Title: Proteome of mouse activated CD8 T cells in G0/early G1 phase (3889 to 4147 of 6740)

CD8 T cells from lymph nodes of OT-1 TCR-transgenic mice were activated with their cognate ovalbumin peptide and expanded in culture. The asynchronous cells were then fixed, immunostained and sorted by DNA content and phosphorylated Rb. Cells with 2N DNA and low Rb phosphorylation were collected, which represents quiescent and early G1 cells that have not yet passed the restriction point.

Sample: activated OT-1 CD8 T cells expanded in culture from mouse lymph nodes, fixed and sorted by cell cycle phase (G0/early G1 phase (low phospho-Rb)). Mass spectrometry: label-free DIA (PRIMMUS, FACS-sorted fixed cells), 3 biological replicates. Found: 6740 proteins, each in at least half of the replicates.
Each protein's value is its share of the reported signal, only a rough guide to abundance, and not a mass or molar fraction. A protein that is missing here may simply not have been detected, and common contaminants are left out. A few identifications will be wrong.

Ubiquitin-protein ligase E3C (Ube3c): 17 ppm; Diphthine methyltransferase (Dph7): 17 ppm; Short/branched chain specific acyl-CoA dehydrogenase, mitochondrial (Acadsb): 17 ppm; Synaptotagmin-like protein 2 (Sytl2): 17 ppm; COMM domain-containing protein 9 (Commd9): 17 ppm; DNA repair protein complementing XP-A cells homolog (Xpa): 17 ppm; Kinetochore protein NDC80 homolog (Ndc80): 17 ppm; E3 ubiquitin-protein ligase RNF181 (Rnf181): 17 ppm; Condensin-2 complex subunit H2 (Ncaph2): 17 ppm; Telomeric repeat-binding factor 2 (Terf2): 17 ppm; HAUS augmin-like complex subunit 5 (Haus5): 17 ppm; Complex I assembly factor TIMMDC1, mitochondrial (Timmdc1): 17 ppm; Nuclear envelope integral membrane protein 1 (Nemp1): 17 ppm; SR-related and CTD-associated factor 4 (Scaf4): 17 ppm; Lathosterol oxidase (Sc5d): 17 ppm; FYVE, RhoGEF and PH domain-containing protein 3 (Fgd3): 17 ppm; Tectonin beta-propeller repeat-containing protein 1 (Tecpr1): 17 ppm; [Pyruvate dehydrogenase [acetyl-transferring]]-phosphatase 2, mitochondrial (Pdp2): 17 ppm; Dedicator of cytokinesis protein 5 (Dock5): 17 ppm; Sodium-coupled neutral amino acid symporter 2 (Slc38a2): 17 ppm; Tissue alpha-L-fucosidase (Fuca1): 17 ppm; Ribosomal RNA processing protein 36 homolog (Rrp36): 17 ppm; Iron-sulfur cluster transfer protein NUBPL (Nubpl): 17 ppm; Zinc finger protein 592 (Znf592): 17 ppm; Neurogenic locus notch homolog protein 1 (Notch1): 17 ppm; ADP-ribosylation factor-like protein 6-interacting protein 6 (Arl6ip6): 17 ppm; Serine/threonine-protein kinase PLK1 (Plk1): 17 ppm.
Separin (Espl1): 17 ppm; Elongator complex protein 5 (Elp5): 17 ppm; Calcium uniporter protein, mitochondrial (Mcu): 17 ppm; Ubiquitin conjugation factor E4 A (Ube4a): 17 ppm; Small ribosomal subunit protein mS25 (Mrps25): 16 ppm; Phosphatidylinositol-3,5-bisphosphate 3-phosphatase MTMR3 (Mtmr3): 16 ppm; Ribosomal protein S6 kinase beta-1 (Rps6kb1): 16 ppm; Sodium-coupled neutral amino acid symporter 1 (Slc38a1): 16 ppm; AT-rich interactive domain-containing protein 1B (Arid1b): 16 ppm; Double-stranded RNA-binding protein Staufen homolog 1 (Stau1): 16 ppm; Inositol 1,4,5-trisphosphate-gated calcium channel ITPR2 (Itpr2): 16 ppm; LIM domain-containing protein 1 (Limd1): 16 ppm; DNA-directed RNA polymerase II subunit RPB11 (Polr2j): 16 ppm; Multidrug resistance-associated protein 1 (Abcc1): 16 ppm; Methylated-DNA--protein-cysteine methyltransferase (Mgmt): 16 ppm; Cyclin-dependent kinase inhibitor 1 (Cdkn1a): 16 ppm; Phosphoinositide 3-kinase regulatory subunit 4 (Pik3r4): 16 ppm; Dual specificity tyrosine-phosphorylation-regulated kinase 1A (Dyrk1a): 16 ppm; Fibronectin type-III domain-containing protein 3A (Fndc3a): 16 ppm; Periphilin-1 (Pphln1): 16 ppm; Coiled-coil domain-containing protein 137 (Ccdc137): 16 ppm; GRIP and coiled-coil domain-containing protein 2 (Gcc2): 16 ppm; Polyadenylate-binding protein-interacting protein 2 (Paip2): 16 ppm; E3 ubiquitin-protein ligase Hakai (Cbll1): 16 ppm; Lysine-specific demethylase 3A (Kdm3a): 16 ppm; Epsin-2 (Epn2): 16 ppm; E3 ubiquitin-protein ligase RNF31 (Rnf31): 16 ppm.
Protein argonaute-1 (Ago1): 16 ppm; Bromodomain-containing protein 1 (Brd1): 16 ppm; Eukaryotic translation initiation factor 2-alpha kinase 3 (Eif2ak3): 16 ppm; Tyrosine-protein phosphatase non-receptor type 9 (Ptpn9): 16 ppm; Trafficking protein particle complex subunit 5 (Trappc5): 16 ppm; Spindlin-1 (Spin1): 16 ppm; Secernin-2 (Scrn2): 16 ppm; NFX1-type zinc finger-containing protein 1 (Znfx1): 16 ppm; KIF-binding protein (Kifbp): 16 ppm; Tetratricopeptide repeat protein 7A (Ttc7a): 16 ppm; Transcription factor Gibbin (Ahdc1): 16 ppm; NEDD4-like E3 ubiquitin-protein ligase WWP2 (Wwp2): 16 ppm; Phosphatidylinositol 5-phosphate 4-kinase type-2 alpha (Pip4k2a): 16 ppm; E3 SUMO-protein ligase CBX4 (Cbx4): 16 ppm; Protein UXT (Uxt): 16 ppm; Zinc finger CCHC domain-containing protein 9 (Zcchc9): 16 ppm; Large ribosomal subunit protein uL2m (Mrpl2): 16 ppm; Heat shock 70 kDa protein 1B (Hspa1b/Hspa1a): 16 ppm; Dynein light chain Tctex-type 1 (Dynlt1): 16 ppm; E3 ubiquitin-protein ligase ARIH2 (Arih2): 16 ppm; Menin (Men1): 16 ppm; Nuclear transcription factor Y subunit alpha (Nfya): 16 ppm; Serine protease HTRA2, mitochondrial (Htra2): 16 ppm; Nuclear receptor corepressor 2 (Ncor2): 16 ppm; Mitochondrial peptide methionine sulfoxide reductase (Msra): 16 ppm; Interactor protein for cytohesin exchange factors 1 (Ipcef1): 16 ppm; Protein SCO2 homolog, mitochondrial (Sco2): 16 ppm.
Leucine-rich repeat-containing protein 20 (Lrrc20): 16 ppm; Integrator complex assembly factor BRAT1 (Brat1): 16 ppm; Adenylate kinase isoenzyme 6 (Ak6): 16 ppm; Synergin gamma (Synrg): 16 ppm; Transmembrane protein 192 (Tmem192): 16 ppm; Kinetochore protein Spc25 (Spc25): 16 ppm; Phosphatidylinositol 5-phosphate 4-kinase type-2 gamma (Pip4k2c): 16 ppm; Peripheral plasma membrane protein CASK (Cask): 16 ppm, detected in 2 of 3; Glycogen phosphorylase, muscle form (Pygm): 16 ppm; Arylamine N-acetyltransferase 2 (Nat2): 16 ppm; Alpha-mannosidase 2C1 (Man2c1): 16 ppm; Junction plakoglobin (Jup): 16 ppm; E3 ubiquitin-protein ligase RAD18 (Rad18): 16 ppm; UDP-glucose 6-dehydrogenase (Ugdh): 16 ppm; 3-oxoacyl-[acyl-carrier-protein] reductase (Cbr4): 16 ppm; Autophagy-related protein 16-1 (Atg16l1): 16 ppm; Intermembrane lipid transfer protein VPS13C (Vps13c): 16 ppm; DIS3-like exonuclease 2 (Dis3l2): 16 ppm; BTB/POZ domain-containing protein KCTD12 (Kctd12): 16 ppm; Small ribosomal subunit protein bS21m (Mrps21): 16 ppm; Suppressor of IKBKE 1 (Sike1): 16 ppm; Bcl-2-like protein 13 (Bcl2l13): 16 ppm; Endoplasmic reticulum lectin 1 (Erlec1): 16 ppm; CCR4-NOT transcription complex subunit 4 (Cnot4): 16 ppm; Myotubularin-related protein 12 (Mtmr12): 16 ppm; Deoxyguanosine kinase, mitochondrial (Dguok): 16 ppm; Protein FAM32A (Fam32a): 16 ppm.
Tetratricopeptide repeat protein 9C (Ttc9c): 16 ppm; Glycoprotein-N-acetylgalactosamine 3-beta-galactosyltransferase 1 (C1galt1): 16 ppm; Protein enabled homolog (Enah): 16 ppm; Tumor necrosis factor alpha-induced protein 8 (Tnfaip8): 16 ppm; m7GpppN-mRNA hydrolase (Dcp2): 16 ppm; Myotubularin-related protein 9 (Mtmr9): 16 ppm; Pericentrin (Pcnt): 16 ppm; Cytospin-B (Specc1): 16 ppm; Biogenesis of lysosome-related organelles complex 1 subunit 3 (Bloc1s3): 16 ppm; Serine/threonine-protein kinase ULK3 (Ulk3): 16 ppm; Calcium/calmodulin-dependent protein kinase kinase 1 (Camkk1): 16 ppm; TIMELESS-interacting protein (Tipin): 16 ppm; Alpha-tocopherol transfer protein-like (Ttpal): 16 ppm; CCR4-NOT transcription complex subunit 7 (Cnot7): 16 ppm; Microtubule nucleation factor SSNA1 (Ssna1): 16 ppm; Vam6/Vps39-like protein (Vps39): 16 ppm; Non-lysosomal glucosylceramidase (Gba2): 16 ppm; Transmembrane protein 230 (Tmem230): 16 ppm; SID1 transmembrane family member 2 (Sidt2): 16 ppm; Zinc finger protein 512 (Znf512): 16 ppm; Ras-related protein Rab-24 (Rab24): 16 ppm; Treslin (Ticrr): 16 ppm; CREB-regulated transcription coactivator 2 (Crtc2): 16 ppm; Acyl-CoA-binding domain-containing protein 6 (Acbd6): 16 ppm; Alpha-1,3-mannosyl-glycoprotein 2-beta-N-acetylglucosaminyltransferase (Mgat1): 16 ppm; Ribosome quality control complex subunit TCF25 (Tcf25): 16 ppm; Transcription initiation factor IIA subunit 1 (Gtf2a1): 16 ppm.
Insulin-like growth factor 2 mRNA-binding protein 2 (Igf2bp2): 16 ppm; Dehydrogenase/reductase SDR family member 7B (Dhrs7b): 16 ppm; TBC1 domain family member 2B (Tbc1d2b): 16 ppm; Histone-lysine N-methyltransferase SETDB1 (Setdb1): 16 ppm; Renin receptor (Atp6ap2): 16 ppm; Interferon-induced helicase C domain-containing protein 1 (Ifih1): 16 ppm; Ubiquitin-like protein 7 (Ubl7): 16 ppm; Ubiquitin-conjugating enzyme E2 S (Ube2s): 16 ppm; NHL repeat-containing protein 2 (Nhlrc2): 16 ppm; Zinc fingers and homeoboxes protein 1 (Zhx1): 16 ppm; Mitotic checkpoint serine/threonine-protein kinase BUB1 beta (Bub1b): 16 ppm; Exportin-6 (Xpo6): 16 ppm; Rab-like protein 3 (Rabl3): 16 ppm; Interleukin-1 receptor-associated kinase 4 (Irak4): 16 ppm; Hyccin (Hycc1): 16 ppm; Inverted formin-2 (Inf2): 16 ppm; Acylphosphatase-1 (Acyp1): 15 ppm; Methionine--tRNA ligase, mitochondrial (Mars2): 15 ppm; BAG family molecular chaperone regulator 5 (Bag5): 15 ppm; ATPase family gene 2 protein homolog B (Afg2b): 15 ppm; CCR4-NOT transcription complex subunit 6-like (Cnot6l): 15 ppm; GTPase IMAP family member 8 (Gimap8): 15 ppm; Protein phosphatase 1 regulatory subunit 21 (Ppp1r21): 15 ppm; MORF4 family-associated protein 1 (Mrfap1): 15 ppm; Protein FAM169B (Fam169b): 15 ppm; Anillin (Anln): 15 ppm; Histone acetyltransferase KAT8 (Kat8): 15 ppm.
Protein SHQ1 homolog (Shq1): 15 ppm; Collagen alpha-1(III) chain (Col3a1): 15 ppm, detected in 2 of 3; Transcription initiation factor TFIID subunit 6 (Taf6): 15 ppm; Bis(5'-nucleosyl)-tetraphosphatase [asymmetrical] (Nudt2): 15 ppm; DNA damage-binding protein 2 (Ddb2): 15 ppm; Tripartite motif-containing protein 59 (Trim59): 15 ppm; BMP-2-inducible protein kinase (Bmp2k): 15 ppm; DNA polymerase epsilon subunit 4 (Pole4): 15 ppm; Probable ATP-dependent RNA helicase DHX40 (Dhx40): 15 ppm; Coiled-coil domain-containing protein 69 (Ccdc69): 15 ppm; Neurobeachin (Nbea): 15 ppm; Protein Churchill (Churc1): 15 ppm; DNA-directed RNA polymerase II subunit GRINL1A (Polr2m): 15 ppm; Tetratricopeptide repeat protein 5 (Ttc5): 15 ppm; Protein furry homolog (Fry): 15 ppm; BSD domain-containing protein 1 (Bsdc1): 15 ppm; Ubiquitin carboxyl-terminal hydrolase MINDY-3 (Mindy3): 15 ppm; Probable RNA/DNA demethylase ALKBH6 (Alkbh6): 15 ppm; Alpha-ketoglutarate dehydrogenase component 4 (Kgd4): 15 ppm; ATPase family AAA domain-containing protein 5 (Atad5): 15 ppm; Lysine-specific demethylase 4A (Kdm4a): 15 ppm; Threonylcarbamoyl-AMP synthase (Yrdc): 15 ppm; Kinesin-like protein KIF20B (Kif20b): 15 ppm; Retinitis pigmentosa 9 protein homolog (rp9): 15 ppm; Bromodomain-containing protein 7 (Brd7): 15 ppm; Sterol regulatory element-binding protein cleavage-activating protein (Scap): 15 ppm; Cyclin-dependent kinases regulatory subunit 2 (Cks2): 15 ppm.
Raftlin (Rftn1): 15 ppm; GDP-fucose protein O-fucosyltransferase 1 (Pofut1): 15 ppm; 2-aminoethanethiol dioxygenase (Ado): 15 ppm; Syntaxin-binding protein 3 (Stxbp3): 15 ppm; Reticulocalbin-2 (Rcn2): 15 ppm; Geranylgeranyl pyrophosphate synthase (Ggps1): 15 ppm; HAUS augmin-like complex subunit 1 (Haus1): 15 ppm; Protein YIF1B (Yif1b): 15 ppm; NADH dehydrogenase [ubiquinone] 1 alpha subcomplex assembly factor 4 (Ndufaf4): 15 ppm; Uracil phosphoribosyltransferase homolog (Uprt): 15 ppm; Pre-mRNA-splicing factor SLU7 (Slu7): 15 ppm; tRNA-splicing endonuclease subunit Sen2 (Tsen2): 15 ppm; Protein kinase C delta type (Prkcd): 15 ppm; Receptor-transporting protein 4 (Rtp4): 15 ppm; Protein C-mannosyl-transferase DPY19L1 (Dpy19l1): 15 ppm; PHD finger protein 14 (Phf14): 15 ppm; Integrin alpha-9 (Itga9): 15 ppm; Tubulin beta-3 chain (Tubb3): 15 ppm; Zinc finger protein 24 (Znf24): 15 ppm; Four and a half LIM domains protein 2 (Fhl2): 15 ppm; Splicing factor YJU2 (Yju2): 15 ppm; Rab GTPase-activating protein 1-like (Rabgap1l): 15 ppm; Glycerol kinase (Gk): 15 ppm; 3-keto-steroid reductase/17-beta-hydroxysteroid dehydrogenase 7 (Hsd17b7): 15 ppm; SWI/SNF-related matrix-associated actin-dependent regulator of chromatin subfamily A containing DEAD/H box 1 (Smarcad1): 15 ppm; Torsin-2A (Tor2a): 15 ppm; Integral membrane protein 2C (Itm2c): 15 ppm.
Rab GTPase-activating protein 1 (Rabgap1): 15 ppm; Solute carrier family 12 member 2 (Slc12a2): 15 ppm; Lysosomal acid glucosylceramidase (Gba1): 15 ppm; E3 ubiquitin-protein ligase KCMF1 (Kcmf1): 15 ppm; Dol-P-Man:Man(5)GlcNAc(2)-PP-Dol alpha-1,3-mannosyltransferase (Alg3): 15 ppm; mRNA decay activator protein ZFP36L2 (Zfp36l2): 15 ppm; Small ribosomal subunit protein uS11m (Mrps11): 15 ppm; MAP/microtubule affinity-regulating kinase 3 (Mark3): 15 ppm; Serine/threonine-protein kinase VRK3 (Vrk3): 15 ppm; Coilin (Coil): 15 ppm; Palmitoyltransferase ZDHHC13 (Zdhhc13): 15 ppm; GTPase Era, mitochondrial (Eral1): 15 ppm; Centromere protein H (Cenph): 15 ppm; Aldose reductase-related protein 2 (Akr1b8): 15 ppm; Mitochondrial import inner membrane translocase subunit Tim10 (Timm10): 15 ppm; Lactadherin (Mfge8): 15 ppm; ADP-ribosylation factor GTPase-activating protein 3 (Arfgap3): 15 ppm; Origin recognition complex subunit 4 (Orc4): 15 ppm; CXXC-type zinc finger protein 1 (Cxxc1): 15 ppm; ORM1-like protein 2 (Ormdl2): 15 ppm; Zinc finger MYM-type protein 4 (Zmym4): 15 ppm; Transmembrane and coiled-coil domain-containing protein 6 (Tmco6): 15 ppm; Persulfide dioxygenase ETHE1, mitochondrial (Ethe1): 15 ppm; Forkhead box protein K2 (Foxk2): 15 ppm; Mitochondrial import inner membrane translocase subunit Tim21 (Timm21): 15 ppm; Target of Myb1 membrane trafficking protein (Tom1): 15 ppm; Heparan-alpha-glucosaminide N-acetyltransferase (Hgsnat): 15 ppm.
2-oxoisovalerate dehydrogenase subunit alpha, mitochondrial (Bckdha): 15 ppm; WW domain-binding protein 2 (Wbp2): 15 ppm; Deaminated glutathione amidase (Nit1): 15 ppm; Transcription termination factor 1 (Ttf1): 15 ppm; Protein tyrosine phosphatase type IVA 1 (Ptp4a1): 15 ppm; Lysophosphatidic acid phosphatase type 6 (Acp6): 15 ppm; Death-associated protein kinase 3 (Dapk3): 15 ppm; GRIP1-associated protein 1 (Gripap1): 15 ppm; Heat shock factor-binding protein 1 (Hsbp1): 15 ppm; Protein PRRC2B (Prrc2b): 15 ppm; Ceramide transfer protein (Cert1): 15 ppm; Alpha-endosulfine (Ensa): 15 ppm; Claudin domain-containing protein 1 (Cldnd1): 15 ppm; Cyclin-dependent kinase 13 (Cdk13): 15 ppm; Mediator of RNA polymerase II transcription subunit 23 (Med23): 15 ppm; Ataxin-2 (Atxn2): 15 ppm.